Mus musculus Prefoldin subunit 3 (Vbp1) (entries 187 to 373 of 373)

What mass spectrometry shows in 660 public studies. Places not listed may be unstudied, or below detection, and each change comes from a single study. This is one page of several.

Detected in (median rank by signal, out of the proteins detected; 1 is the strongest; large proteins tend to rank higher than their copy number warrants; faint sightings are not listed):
NCU10K cells; #1500 of 3600 (1 study)
bone marrow neutrophils; #1500 of 3700 (2 studies, 1500 to 1600)
MEF cells; #1800 of 5100 (1 study)
microglia; #2000 of 6100 (8 studies, middle half 1600 to 2200)
Paneth cells (Mus musculus with Salmonella enterica); #1700 of 4600 (1 study)
Pfa1 cells; #1600 of 4100 (1 study)
cortical astrocytes; #2100 of 6500 (1 study)
Paneth cells; #1700 of 4600 (1 study)
reprogrammed hepatocytes; #1600 of 3800 (1 study)
J774A.1 cells; #2000 of 5900 (1 study)
lung; #2000 of 5800 (17 studies, middle half 1600 to 2400)
tibialis anterior muscle; #1300 of 2500 (2 studies, 1200 to 1400)
heart left ventricle; #1600 of 3500 (4 studies, 980 to 2600)
tenocytes; #2100 of 6200 (1 study)
3T3-L1 adipocytes; #1400 of 3000 (1 study)
visceral adipose tissue; #2100 of 6300 (2 studies, 1400 to 2800)
natural killer cells; #1800 of 4600 (2 studies, 1100 to 2500)
kidney; #2000 of 5500 (20 studies, middle half 1800 to 2500)
tendon; #1600 of 3600 (1 study)
submandibular gland; #1700 of 3900 (1 study)
gastric epithelial cells; #1800 of 4400 (1 study)
alveolar macrophages; #1700 of 4000 (1 study)
large intestine; #2300 of 7300 (1 study)
dentate gyrus; #1700 of 3800 (2 studies, 1100 to 2300)
cortical GFP-negative cells; #1700 of 3900 (2 studies, 1700 to 1800)
kidney medullary cells; #1800 of 4200 (1 study)
osteoclasts; #1600 of 3400 (1 study)
marginal zone B cells; #2000 of 4900 (1 study)
splenic marginal zone B cells; #2000 of 4900 (1 study)
preMegE bone marrow progenitors; #1800 of 4200 (1 study)
inhibitory forebrain neurons; #1700 of 3800 (1 study)
thoracic aorta; #2500 of 7900 (1 study)
E0771 cells; #2200 of 6000 (1 study)
splenic red pulp macrophages; #2300 of 6400 (1 study)
testis; #2200 of 5500 (8 studies, middle half 1800 to 2400)
lung tumor; #2000 of 5000 (2 studies, 1900 to 2200)
KPK cells; #1800 of 3700 (1 study)
naive CD4+ T cells; #1600 of 3100 (1 study)
bone marrow-derived dendritic cells (Mus musculus with Murine coronavirus); #1500 of 2600 (1 study)
subcutaneous adipose tissue; #2300 of 6200 (2 studies, 1700 to 2900)
saliva; #1500 of 2700 (1 study)
colon epithelial cells; #2200 of 5800 (4 studies, 1800 to 3200)
pancreatic epithelial cells; #2200 of 5400 (1 study)
prostate; #1600 of 3100 (2 studies, 1500 to 1700)
tail tendon; #1400 of 2300 (1 study)
glomerulus; #2300 of 6100 (3 studies, 1200 to 3700)
TtT/GF cells; #1300 of 2000 (1 study)
muscle stem cells; #2300 of 5900 (2 studies, 1500 to 3100)
circle of Willis; #1900 of 4000 (1 study)
aorta; #2100 of 4600 (2 studies, 1600 to 2500)
immortalized macrophages; #1800 of 3400 (2 studies, 880 to 2700)
spinal cord stem cell cultures; #2200 of 4900 (1 study)
thymus; #2800 of 7800 (3 studies, 1100 to 2800)
adipose tissue; #2500 of 6500 (1 study)
paw skin; #2600 of 6900 (2 studies, 2400 to 2800)
Purkinje cells; #1600 of 2600 (1 study)
gonadal white adipocytes; #2800 of 7600 (1 study)
mIMCD-3 cells; #2300 of 5100 (2 studies, 2000 to 2600)
intestinal organoids; #2200 of 4600 (3 studies, 1600 to 2800)
mixed forebrain culture; #1900 of 3300 (1 study)
pericytes; #2300 of 5000 (1 study)
bone marrow-derived dendritic cells; #1600 of 2600 (1 study)
sperm; #2200 of 4600 (2 studies, 2000 to 2400)
dorsal root ganglion; #2900 of 7900 (3 studies, 2700 to 3300)
liver sinusoidal endothelial cells; #2600 of 6500 (1 study)
liver; #2400 of 5400 (58 studies, middle half 1800 to 2800)
intestinal epithelial cells; #2800 of 7300 (1 study)
brain endothelial cells; #2300 of 4900 (4 studies, 1600 to 2300)
gonadal adipose tissue; #2700 of 6400 (1 study)
primary hepatocytes; #2300 of 4900 (2 studies, 1600 to 3100)
heart infarct border zone; #1800 of 2900 (1 study)
femur; #2600 of 6200 (1 study)
pelvis; #2600 of 6100 (1 study)
kidney tubules; #2600 of 6100 (2 studies, 2500 to 2700)
colon; #2100 of 3900 (7 studies, 1300 to 2400)
epididymal white adipose tissue; #2600 of 5500 (4 studies, 1100 to 3200)
subcutaneous white adipose tissue; #2800 of 6100 (3 studies, 2700 to 3000)
IMG microglial cells; #3200 of 7700 (2 studies, 2600 to 3800)
forearm bone; #2900 of 6400 (1 study)
kidney glomerulus; #3400 of 8800 (1 study)
KP-1 cells; #2200 of 3600 (1 study)
forebrain excitatory neurons; #2500 of 4700 (1 study)
C2C12 cells; #2900 of 6100 (2 studies, 1700 to 4000)
brown adipose tissue; #2800 of 5300 (6 studies, 2100 to 4100)
alveolar type 2 cells; #2300 of 3700 (1 study)
colon (Mus musculus with Citrobacter rodentium); #2700 of 4700 (1 study)
bone marrow monocytes; #2600 of 4100 (1 study)
preosteoclasts; #3000 of 5600 (1 study)
colon epithelium (Mus musculus with Citrobacter rodentium); #3200 of 6300 (1 study)
liver-recruited macrophages; #2800 of 4600 (1 study)
cancer-associated fibroblasts; #3200 of 5500 (1 study)
calvaria; #2900 of 4600 (1 study)
spinal cord macrophages; #3900 of 8400 (1 study)
bone marrow inflammatory monocytes; #3800 of 6700 (1 study)
distal colon; #4000 of 6000 (1 study)
ileum; #4000 of 6100 (1 study)

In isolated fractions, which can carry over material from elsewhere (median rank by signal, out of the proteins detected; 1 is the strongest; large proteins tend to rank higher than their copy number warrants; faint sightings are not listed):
iKras PDAC cells, OOPS organic phase; #260 of 2600 (1 study)
stem cells, chromatin; #410 of 4300 (1 study)
mesothelial cells, cytosol; #420 of 4200 (1 study)
embryonic stem cells, nucleus; #480 of 4200 (1 study)
gastrocnemius muscle, soluble fraction; #540 of 4300 (1 study)
cortical neuron neurites, neurites; #600 of 4500 (1 study)
MH-S cells, extracellular vesicles; #650 of 4300 (1 study)
hippocampus, cytosol; #880 of 7800 (1 study)
E0771 LM2 cells, plasma membrane; #630 of 3300 (1 study)
cerebral cortex, cytosol; #1100 of 8200 (1 study)
cortical neuron soma, soma; #950 of 5800 (1 study)
small intestinal epithelial cells, cytosol; #890 of 4900 (1 study)
embryonic stem cells, cytosol; #730 of 3300 (1 study)
cortical cultures, culture medium (Mus musculus with Human alphaherpesvirus 1); #730 of 2600 (1 study)
pancreatic cancer cells, culture medium; #760 of 2800 (1 study)
hepatic stellate cells, cytosol; #810 of 3100 (1 study)
bone marrow, cytoplasm; #1300 of 7300 (1 study)
gonadal white adipocytes, culture medium; #1500 of 6900 (1 study)
brain, synaptoneurosomes; #1200 of 4300 (1 study)
cerebral cortex, synaptosomes; #1700 of 8100 (1 study)
striatum, synaptosomes; #1700 of 7800 (1 study)
inferior colliculus, synaptosome-enriched P2 fraction; #1400 of 4700 (1 study)
hippocampus, synaptosomes; #1900 of 8100 (1 study)
cerebral cortex, synaptoneurosomes; #2100 of 8600 (1 study)
C2C12 cells, cytoplasm; #2000 of 6900 (1 study)
lung, nuclear extract; #2000 of 7400 (1 study)
kidney, nuclear extract; #2000 of 7200 (1 study)
brain microvessels, microvascular fragments; #2600 of 9100 (1 study)

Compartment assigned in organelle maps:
cytosol; E14TG2a cells
cytoplasm; liver

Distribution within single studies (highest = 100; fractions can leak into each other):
germinal vesicle oocytes 100, 2-cell embryo 93, metaphase II oocytes 93, 1-cell embryo 88, down to blastocyst 40
left ventricle 100, right ventricle 71, right atrium 48, left atrium 47
thymus 100, spleen 64, kidney 11
4-cell embryo 100, late 1-cell embryo 97, late 2-cell embryo 89, MII oocytes 85, down to blastocyst 41
BV-2 cells 100, cultured microglia 64, microglia 23
brain 100, kidney 65, liver 45
brain 100, skeletal muscle 72, kidney 65, heart 64, down to liver 26
dorsal spinal cord 100, sciatic nerve 63, paw skin 46, dorsal root ganglion 40
fractions of neural stem cells: cytosol 100, whole 55, nucleus 10
fractions of 4T1 cells: large extracellular vesicles 100, 2800 g pellet 80, blebbisomes 51, small extracellular vesicles 37, down to motile vesicles 23

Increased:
LPS + IL-4 stimulation vs naive [primary B cells from mouse lymph nodes, activated in culture]: 1.7× (n=3)
rapamycin vs no rapamycin, both with anti-IgM + anti-CD40 + IL-4 [primary B cells from mouse lymph nodes, activated in culture]: 1.7× (n=3)
activated vs naive [primary B cells from mouse lymph nodes]: 2× (n=3)
LPS and IL-4 (24 h) vs naive [CD19+ B cells sorted from lymph nodes of adult C57BL/6 mice]: 1.5× (n=3)
anti-CD40 + IL-4 (40 h) vs naive [B cells purified from lymph nodes of adult C57BL/6 mice]: 1.5× (n=3)
anti-IgM (40 h) vs naive [B cells purified from lymph nodes of adult C57BL/6 mice]: 1.8× (n=3)
anti-IgM + anti-CD40 (40 h) vs naive [B cells purified from lymph nodes of adult C57BL/6 mice]: 2× (n=3)
anti-IgM + anti-CD40 + IL-4 (40 h) vs naive [B cells purified from lymph nodes of adult C57BL/6 mice]: 2× (n=3)
anti-IgM + IL-4 (40 h) vs naive [B cells purified from lymph nodes of adult C57BL/6 mice]: 1.8× (n=3)
CD3/CD28 stimulation for 48 h vs not stimulated, Foxk1 knockout [CD8+ T cells from wild-type mice]: 1.5× (n=4)
day 3 vs day 0 of reprogramming, CYLD-deficient [mouse embryonic fibroblasts and early iPSC colonies during reprogramming with Yamanaka factors]: 1.6× (n=3)
8 weeks high-fat diet vs 8 weeks regular chow [epididymal visceral white adipose tissue of mice]: quantified only in HFD 8 wk (n=5)
medium from Atg7 knockout adipocytes vs medium from wild type adipocytes, both on high-fat diet [medium conditioned for 24 h by gonadal white adipose tissue adipocytes from high-fat-diet-fed mice]: 1.7× (n=4)
hepatocyte Tsc1 knockout with RagA GTP vs wild type [livers of adult female mice after 24 h fasting]: 1.3× (n=4)
hepatocyte-specific Atg7 knockout vs control [cytoplasmic fraction of livers from 3-month-old C57BL/6 mice]: 2.7×
hepatocyte Atg7 knockout with p62 S351A vs control [cytoplasmic fraction of livers from 3-month-old C57BL/6 mice]: 2.2×
IL-4 vs untreated [cultured primary mouse mast cells]: 1.6× (n=4)
IgE and IL-4 vs untreated [cultured primary mouse mast cells]: 1.7× (n=4)
IL-4 and IL-33 vs untreated [cultured primary mouse mast cells]: 1.7× (n=4)
activated (CD11a-positive) vs control (CD11a-negative) CD4+ T cells, in P2rx7 knockout mice [flow-sorted splenic CD4+ T cells from Plasmodium chabaudi-infected mice at day 6 of infection]: 1.8× (n=3)

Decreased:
quizartinib (24 h) vs untreated [mouse Ba/F3 cells expressing FLT3-ITD with the insertion in the juxtamembrane domain]: 1.5× (n=4)
blastocyst vs full-grown oocyte [blastocysts from C57BL/6J female x PWK/PhJ male mice, cultured in vitro from 8-cell embryos vs full-grown oocytes of C57BL/6J female mice]: 2.1× (n=2)
4 weeks vs 1 week of age [brain of C57BL/6J mice]: 1.7× (n=9)
CRM12 C. rodentium-attached cells (6 dpi) vs uninfected [EpCAM+ colonic epithelial cells sorted from distal colon of C57BL/6 mice]: 1.5× (n=3)
C. rodentium-attached vs non-attached cells, CRM12 infection at 6 dpi [EpCAM+ colonic epithelial cells sorted from distal colon of C57BL/6 mice]: 1.5× (n=3)
CYLD-deficient vs wild-type, day 3 of reprogramming [mouse embryonic fibroblasts and early iPSC colonies during reprogramming with Yamanaka factors]: 2.2× (n=3)
CYLD-deficient vs wild-type, day 4 of reprogramming [mouse embryonic fibroblasts and early iPSC colonies during reprogramming with Yamanaka factors]: 2.1× (n=3)
Dmxl1 and Dmxl2 double knockout vs control sgRNA [conditioned Opti-MEM medium (secretome) of doxycycline-induced Cas9 mouse embryonic fibroblasts]: 2× (n=5)
day 4 neutrophils vs day 0 progenitors, control cells [neutrophils differentiated from mouse Hoxb8 cells for 4 days vs mouse Hoxb8 cell-derived progenitors, before differentiation]: 1.6× (n=3)
p62 T352A knock-in vs p62 wild type, both with hepatocyte Atg7 knockout [cytoplasmic fraction of livers from 3-month-old C57BL/6 mice]: 2.2×
osmotic stress (sucrose 450 mosm/L, 24 h) vs control medium, both mock transfected [mouse embryonic fibroblast (MEF) cells]: 1.6× (n=5)
4F mini-oocytes (day 21) vs in vivo fully grown oocytes [oocyte-like cells (mini-oocytes) induced in culture from mouse embryonic stem cells vs fully grown oocytes collected from ovaries of mice]: 3.1× (n=3)
8F mini-oocytes (day 21) vs in vivo fully grown oocytes [oocyte-like cells (mini-oocytes) induced in culture from mouse embryonic stem cells vs fully grown oocytes collected from ovaries of mice]: 1.9× (n=3)
24 h 2D culture of primary hepatocytes vs whole liver [primary hepatocytes isolated from liver of adult male C57BL/6NTac mice and 2D-cultured vs liver of adult male C57BL/6NTac mice]: 2.5× (n=8)

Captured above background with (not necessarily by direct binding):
anti-EZH2 pull-down vs IgG control [immunoprecipitates from the cytoplasmic fraction of mouse B16 melanoma cells]: quantified only in EZH2 IP (n=3)
TUBA4A pull-down vs GFP alone [affinity pull-downs from cultured mouse cells]: 1100× (n=8)
TMEM192-3xHA anti-HA LysoIP vs untagged background, cells without human APOE [anti-HA lysosome immunoprecipitates from mouse Neuro-2a neuroblastoma cells]: 6.6× (n=3)

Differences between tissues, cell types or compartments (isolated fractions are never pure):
MoVes vs large EVs [extracellular vesicles from mouse 4T1 breast cancer cells]: 4.8× lower (n=3)
brain capillary fraction vs whole brain lysate [Mus musculus]: 3.5× lower (n=4)
isolated brain endothelial cells vs full brain tissue [Mus musculus]: 2× lower (n=4)
dorsal spinal cord vs dorsal root ganglia [Mus musculus]: 2.5× higher (n=6)
kidney vs brain [Mus musculus]: 1.6× lower (n=2)
kidney vs liver, ZT4 [Mus musculus nuclear extract]: 2.1× higher (n=3)
kidney vs liver, ZT7 [Mus musculus nuclear extract]: 2.4× higher (n=3)
left atrium vs left ventricle [heart tissue of mice]: 1.8× lower (n=3)
liver vs brain [Mus musculus]: 2.2× lower (n=2)
lung vs liver, ZT7 [Mus musculus nuclear extract]: 2.6× higher (n=3)
nucleus vs whole cell input [mouse neural stem cells]: 5.8× lower (n=4)
nucleus vs cytosol [mouse neural stem cells]: 10× lower (n=4)
exosomes vs parental cell lysate [Mus musculus T-cell blasts]: 1.9× higher (n=3)
tendon vs central muscle [soleus muscle of mice, dissected into parts]: 2.4× lower (n=4)